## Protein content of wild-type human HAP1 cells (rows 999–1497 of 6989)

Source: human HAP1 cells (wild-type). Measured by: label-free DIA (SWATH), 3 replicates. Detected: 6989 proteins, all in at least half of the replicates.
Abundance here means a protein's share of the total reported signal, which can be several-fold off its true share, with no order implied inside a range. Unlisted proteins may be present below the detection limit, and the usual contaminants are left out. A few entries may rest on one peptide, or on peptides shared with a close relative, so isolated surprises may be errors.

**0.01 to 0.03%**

| gene | accession |
| --- | --- |
| AAAS | Q9NRG9 |
| ABCF2 | Q9UG63 |
| ACACA | Q13085 |
| ACADM | P11310 |
| ACO1 | P21399 |
| ACP1 | P24666 |
| ACTBL2 | Q562R1 |
| ACTL6A | O96019 |
| ADAR | P55265 |
| ADRM1 | Q16186 |
| AFG3L2 | Q9Y4W6 |
| AGK | Q53H12 |
| AHCYL1 | O43865 |
| AK3 | Q9UIJ7 |
| AK6 | Q9Y3D8 |
| AKR7A2 | O43488 |
| ALDH18A1 | P54886 |
| ALDH1B1 | P30837 |
| ALDH9A1 | P49189 |
| ANKFY1 | Q9P2R3 |
| AP1M1 | Q9BXS5 |
| AP2A1 | O95782 |
| AP3B1 | O00203 |
| APEH | P13798 |
| ARL2 | P36404 |
| ARL3 | P36405 |
| ARL6IP1 | Q15041 |
| ARPC1A | Q92747 |
| ARPC1B | O15143 |
| ASF1A | Q9Y294 |
| ATAD3B | Q5T9A4 |
| ATL2 | Q8NHH9 |
| ATP5PD | O75947 |
| ATP6V0D1 | P61421 |
| ATP6V1E1 | P36543 |
| ATXN2L | Q8WWM7 |
| BAG2 | O95816 |
| BAG5 | Q9UL15 |
| BAX | Q07812 |
| BOP1 | Q14137 |
| BPNT1 | O95861 |
| BRI3BP | Q8WY22 |
| BRIX1 | Q8TDN6 |
| BYSL | Q13895 |
| C3orf20 | Q8ND61 |
| CA2 | P00918 |
| CAPN1 | P07384 |
| CAPN2 | P17655 |
| CAPZA2 | P47755 |
| CASK | O14936 |
| CASP6 | P55212 |
| CAT | P04040 |
| CCAR1 | Q8IX12 |
| CCDC47 | Q96A33 |
| CCDC71 | Q8IV32 |
| CCNB1 | P14635 |
| CD151 | P48509 |
| CD276 | Q5ZPR3 |
| CD47 | Q08722 |
| CD9 | P21926 |
| CDC123 | O75794 |
| CDC5L | Q99459 |
| CELF1 | Q92879 |
| CFL2 | Q9Y281 |
| CHCHD3 | Q9NX63 |
| CHERP | Q8IWX8 |
| CHRNE | Q04844 |
| CISD1 | Q9NZ45 |
| CISD2 | Q8N5K1 |
| CKMT1A | P12532 |
| CLNS1A | P54105 |
| CLPX | O76031 |
| CLUH | O75153 |
| CMPK1 | P30085 |
| COMMD2 | Q86X83 |
| COPE | O14579 |
| COPG1 | Q9Y678 |
| COPS2 | P61201 |
| COPS3 | Q9UNS2 |
| COPS4 | Q9BT78 |
| COPS8 | Q99627 |
| CORO1B | Q9BR76 |
| COTL1 | Q14019 |
| CPNE1 | Q99829 |
| CPSF3 | Q9UKF6 |
| CPSF7 | Q8N684 |
| CPVL | Q9H3G5 |
| CRABP2 | P29373 |
| CRKL | P46109 |
| CSK | P41240 |
| CSTF1 | Q05048 |
| CTH | P32929 |
| CTNNB1 | P35222 |
| CTNNBL1 | Q8WYA6 |
| CTNND1 | O60716 |
| CTR9 | Q6PD62 |
| CTSB | P07858 |
| CUL3 | Q13618 |
| CUL4B | Q13620 |
| CUL5 | Q93034 |
| CYB5B | O43169 |
| CYFIP1 | Q7L576 |
| DACH1 | Q9UI36 |
| DAD1 | P61803 |
| DBT | P11182 |
| DCAF7 | P61962 |
| DCXR | Q7Z4W1 |
| DDB2 | Q92466 |
| DDX19A | Q9NUU7 |
| DDX20 | Q9UHI6 |
| DDX23 | Q9BUQ8 |
| DDX24 | Q9GZR7 |
| DDX27 | Q96GQ7 |
| DDX39A | O00148 |
| DDX42 | Q86XP3 |
| DDX47 | Q9H0S4 |
| DEK | P35659 |
| DHCR7 | Q9UBM7 |
| DIABLO | Q9NR28 |
| DIAPH1 | O60610 |
| DKC1 | O60832 |
| DLD | P09622 |
| DNAAF5 | Q86Y56 |
| DNAJA3 | Q96EY1 |
| DNAJB1 | P25685 |
| DNAJB11 | Q9UBS4 |
| DNAJC9 | Q8WXX5 |
| DNM1L | O00429 |
| DNM2 | P50570 |
| DNMT1 | P26358 |
| DPP3 | Q9NY33 |
| DPYD | Q12882 |
| DPYSL4 | O14531 |
| DRAP1 | Q14919 |
| DYNC1LI1 | Q9Y6G9 |
| DYNLL2 | Q96FJ2 |
| EARS2 | Q5JPH6 |
| EBP | Q15125 |
| ECI1 | P42126 |
| EDC3 | Q96F86 |
| EEF1E1 | O43324 |
| EI24 | O14681 |
| EIF2AK2 | P19525 |
| EIF2B2 | P49770 |
| EIF2B3 | Q9NR50 |
| EMG1 | Q92979 |
| ENOPH1 | Q9UHY7 |
| EPB41L2 | O43491 |
| EPPK1 | P58107 |
| ERCC3 | P19447 |
| ERO1A | Q96HE7 |
| ERP44 | Q9BS26 |
| EXOSC3 | Q9NQT5 |
| F11R | Q9Y624 |
| FADS2 | O95864 |
| FAHD1 | Q6P587 |
| FAM50A | Q14320 |
| FAM98B | Q52LJ0 |
| FBXO22 | Q8NEZ5 |
| FDFT1 | P37268 |
| FDXR | P22570 |
| FKBP1A | P62942 |
| FOXRED1 | Q96CU9 |
| FTL | P02792 |
| FTSJ3 | Q8IY81 |
| GABPA | Q06546 |
| GAPVD1 | Q14C86 |
| GDI1 | P31150 |
| GFM1 | Q96RP9 |
| GGCT | O75223 |
| GGH | Q92820 |
| GNAI3 | P08754 |
| GPD2 | P43304 |
| GPX1 | P07203 |
| GPX4 | P36969 |
| GRB2 | P62993 |
| GRPEL1 | Q9HAV7 |
| GRWD1 | Q9BQ67 |
| GTF2F2 | P13984 |
| GTF3C4 | Q9UKN8 |
| GXYLT1 | Q4G148 |
| GYG1 | P46976 |
| H2AC21 | Q8IUE6 |
| HCFC1 | P51610 |
| HDGF | P51858 |
| HEATR1 | Q9H583 |
| HEXA | P06865 |
| HIBCH | Q6NVY1 |
| HLA-A | P04439 |
| HLA-B | P01889 |
| HMGB2 | P26583 |
| HNRNPH2 | P55795 |
| HSD17B12 | Q53GQ0 |
| HSD17B4 | P51659 |
| HSPA14 | Q0VDF9 |
| HSPBP1 | Q9NZL4 |
| HTATSF1 | O43719 |
| HUWE1 | Q7Z6Z7 |
| ID1 | P41134 |
| IDE | P14735 |
| IDH3B | O43837 |
| IDI1 | Q13907 |
| IGF2BP2 | Q9Y6M1 |
| IGF2BP3 | O00425 |
| ILKAP | Q9H0C8 |
| IPO9 | Q96P70 |
| ISOC1 | Q96CN7 |
| IST1 | P53990 |
| ITGB1 | P05556 |
| ITGB6 | P18564 |
| IWS1 | Q96ST2 |
| JUP | P14923 |
| KIFBP | Q96EK5 |
| KLC1 | Q07866 |
| KRT18 | P05783 |
| KRT8 | P05787 |
| LAMTOR1 | Q6IAA8 |
| LAMTOR3 | Q9UHA4 |
| LCLAT1 | Q6UWP7 |
| LETM1 | O95202 |
| LGALSL | Q3ZCW2 |
| LPCAT1 | Q8NF37 |
| LSG1 | Q9H089 |
| LSM1 | O15116 |
| LSM7 | Q9UK45 |
| LSM8 | O95777 |
| LSS | P48449 |
| LUC7L2 | Q9Y383 |
| LUC7L3 | O95232 |
| LYN | P07948 |
| MAGED2 | Q9UNF1 |
| MAP2K1 | Q02750 |
| MAP2K2 | P36507 |
| MAT2B | Q9NZL9 |
| MOGS | Q13724 |
| MORF4L1 | Q9UBU8 |
| MRI1 | Q9BV20 |
| MRPS16 | Q9Y3D3 |
| MRPS17 | Q9Y2R5 |
| MRPS27 | Q92552 |
| MSH2 | P43246 |
| MT-ATP6 | P00846 |
| MTAP | Q13126 |
| MTDH | Q86UE4 |
| MYG1 | Q9HB07 |
| MYO1C | O00159 |
| NAA10 | P41227 |
| NAPA | P54920 |
| NCAPG | Q9BPX3 |
| NCBP1 | Q09161 |
| NCKAP1 | Q9Y2A7 |
| NCLN | Q969V3 |
| NDRG3 | Q9UGV2 |
| NDUFA13 | Q9P0J0 |
| NDUFA9 | Q16795 |
| NDUFB10 | O96000 |
| NDUFS2 | O75306 |
| NDUFV1 | P49821 |
| NEDD8 | Q15843 |
| NFS1 | Q9Y697 |
| NFYC | Q13952 |
| NIFK | Q9BYG3 |
| NIP7 | Q9Y221 |
| NIPSNAP2 | O75323 |
| NKRF | O15226 |
| NLN | Q9BYT8 |
| NOB1 | Q9ULX3 |
| NOC2L | Q9Y3T9 |
| NOC4L | Q9BVI4 |
| NPM3 | O75607 |
| NRAS | P01111 |
| NRDC | O43847 |
| NSFL1C | Q9UNZ2 |
| NT5DC2 | Q9H857 |
| NTMT1 | Q9BV86 |
| NUDCD1 | Q96RS6 |
| NUP107 | P57740 |
| NUP133 | Q8WUM0 |
| NUP155 | O75694 |
| NUP160 | Q12769 |
| NUP205 | Q92621 |
| NUP214 | P35658 |
| NUP35 | Q8NFH5 |
| NUP37 | Q8NFH4 |
| NUP50 | Q9UKX7 |
| NUP98 | P52948 |
| NXF1 | Q9UBU9 |
| NXN | Q6DKJ4 |
| OCIAD1 | Q9NX40 |
| OGDH | Q02218 |
| OSBP | P22059 |
| OSTC | Q9NRP0 |
| OXCT1 | P55809 |
| PARN | O95453 |
| PBDC1 | Q9BVG4 |
| PBK | Q96KB5 |
| PCYOX1 | Q9UHG3 |
| PDCD10 | Q9BUL8 |
| PDCD6 | O75340 |
| PDCL3 | Q9H2J4 |
| PDK1 | Q15118 |
| PDLIM5 | Q96HC4 |
| PDLIM7 | Q9NR12 |
| PELP1 | Q8IZL8 |
| PEPD | P12955 |
| PFDN2 | Q9UHV9 |
| PFDN5 | Q99471 |
| PFKL | P17858 |
| PFN3 | P60673 |
| PGLS | O95336 |
| PGM1 | P36871 |
| PGM3 | O95394 |
| PGP | A6NDG6 |
| PHYKPL | Q8IUZ5 |
| PIK3R4 | Q99570 |
| PIN1 | Q13526 |
| PIR | O00625 |
| PITPNB | P48739 |
| PLK1 | P53350 |
| PLOD2 | O00469 |
| PLP2 | Q04941 |
| PLPBP | O94903 |
| PMPCA | Q10713 |
| PMPCB | O75439 |
| PMVK | Q15126 |
| PNPT1 | Q8TCS8 |
| PODXL | O00592 |
| POLDIP2 | Q9Y2S7 |
| POLE3 | Q9NRF9 |
| POLR1C | O15160 |
| POLR2A | P24928 |
| POLR2C | P19387 |
| POLR2E | P19388 |
| PPAN | Q9NQ55 |
| PPIE | Q9UNP9 |
| PPIH | O43447 |
| PPP1R7 | Q15435 |
| PPP2R2A | P63151 |
| PPP3CA | Q08209 |
| PPP5C | P53041 |
| PREP | P48147 |
| PRKACA | P17612 |
| PROCR | Q9UNN8 |
| PRPF31 | Q8WWY3 |
| PRPF4 | O43172 |
| PRPS2 | P11908 |
| PRPSAP2 | O60256 |
| PRRC2C | Q9Y520 |
| PSME2 | Q9UL46 |
| PSMG1 | O95456 |
| PSPH | P78330 |
| PTPA | Q15257 |
| PTPN1 | P18031 |
| PYCR1 | P32322 |
| PYGB | P11216 |
| RAB21 | Q9UL25 |
| RAB35 | Q15286 |
| RAB3A | P20336 |
| RABL6 | Q3YEC7 |
| RACGAP1 | Q9H0H5 |
| RANBP2 | P49792 |
| RAP2B | P61225 |
| RB1 | P06400 |
| RBM12 | Q9NTZ6 |
| RBM17 | Q96I25 |
| RBM3 | P98179 |
| RBPMS2 | Q6ZRY4 |
| RCL1 | Q9Y2P8 |
| RECQL | P46063 |
| RFC1 | P35251 |
| RFC3 | P40938 |
| RFC5 | P40937 |
| RNPEP | Q9H4A4 |
| RNPS1 | Q15287 |
| RO60 | P10155 |
| RPE | Q96AT9 |
| RPF2 | Q9H7B2 |
| RPL23A | P62750 |
| RPL26 | P61254 |
| RPL32 | P62910 |
| RPS25 | P62851 |
| RPS26 | P62854 |
| RPUSD3 | Q6P087 |
| RRBP1 | Q9P2E9 |
| RRP1 | P56182 |
| RRP12 | Q5JTH9 |
| RRP1B | Q14684 |
| RTN3 | O95197 |
| SACM1L | Q9NTJ5 |
| SART3 | Q15020 |
| SBF1 | O95248 |
| SCP2 | P22307 |
| SCRN1 | Q12765 |
| SEC13 | P55735 |
| SEC22B | O75396 |
| SEC23A | Q15436 |
| SEC23IP | Q9Y6Y8 |
| SEC24C | P53992 |
| SEC61B | P60468 |
| SEC63 | Q9UGP8 |
| SEPTIN6 | Q14141 |
| SF1 | Q15637 |
| SF3A2 | Q15428 |
| SLC25A1 | P53007 |
| SLC25A11 | Q02978 |
| SLC25A13 | Q9UJS0 |
| SLC2A1 | P11166 |
| SLC7A3 | Q8WY07 |
| SMARCA4 | P51532 |
| SMARCD1 | Q96GM5 |
| SMC4 | Q9NTJ3 |
| SNCA | P37840 |
| SNRPD2 | P62316 |
| SNX1 | Q13596 |
| SNX2 | O60749 |
| SNX5 | Q9Y5X3 |
| SNX6 | Q9UNH7 |
| SOD2 | P04179 |
| SON | P18583 |
| SORD | Q00796 |
| SPINT1 | O43278 |
| SRP68 | Q9UHB9 |
| SRPRB | Q9Y5M8 |
| SRSF10 | O75494 |
| SRSF3 | P84103 |
| SRSF4 | Q08170 |
| STAU1 | O95793 |
| STK26 | Q9P289 |
| STOML2 | Q9UJZ1 |
| STRBP | Q96SI9 |
| STT3B | Q8TCJ2 |
| SUCLA2 | Q9P2R7 |
| SURF4 | O15260 |
| SYPL1 | Q16563 |
| TBCE | Q15813 |
| TBL2 | Q9Y4P3 |
| TECR | Q9NZ01 |
| THOC3 | Q96J01 |
| THOP1 | P52888 |
| THRAP3 | Q9Y2W1 |
| TIAL1 | Q01085 |
| TIMM44 | O43615 |
| TIMM50 | Q3ZCQ8 |
| TM9SF3 | Q9HD45 |
| TMED4 | Q7Z7H5 |
| TMEM43 | Q9BTV4 |
| TMOD3 | Q9NYL9 |
| TNPO3 | Q9Y5L0 |
| TOMM34 | Q15785 |
| TOMM70 | O94826 |
| TOP2B | Q02880 |
| TOR1AIP1 | Q5JTV8 |
| TPD52L2 | O43399 |
| TPM4 | P67936 |
| TPR | P12270 |
| TPRG1L | Q5T0D9 |
| TRAPPC3 | O43617 |
| TRIM25 | Q14258 |
| TRIP13 | Q15645 |
| TRMT6 | Q9UJA5 |
| TSFM | P43897 |
| TWF1 | Q12792 |
| TXLNA | P40222 |
| TXNDC9 | O14530 |
| U2SURP | O15042 |
| UBA3 | Q8TBC4 |
| UBAP2L | Q14157 |
| UBE2E2 | Q96LR5 |
| UBE2I | P63279 |
| UBE2S | Q16763 |
| UBQLN1 | Q9UMX0 |
| UBQLN4 | Q9NRR5 |
| UCHL5 | Q9Y5K5 |
| UCK2 | Q9BZX2 |
| UGDH | O60701 |
| UPF1 | Q92900 |
| UQCRC2 | P22695 |
| UQCRQ | O14949 |
| UROD | P06132 |
| USO1 | O60763 |
| USP10 | Q14694 |
| USP9X | Q93008 |
| UTRN | P46939 |
| VAMP3 | Q15836 |
| VBP1 | P61758 |
| VPS11 | Q9H270 |
| VPS13A | Q96RL7 |
| WDHD1 | O75717 |
| WDR12 | Q9GZL7 |
| WDR18 | Q9BV38 |
| WDR43 | Q15061 |
| XPO5 | Q9HAV4 |
| XPOT | O43592 |
| YBX3 | P16989 |
| YTHDF2 | Q9Y5A9 |
| ZNF140 | P52738 |
| ZNF426 | Q9BUY5 |
| ZPR1 | O75312 |
| ZRANB2 | O95218 |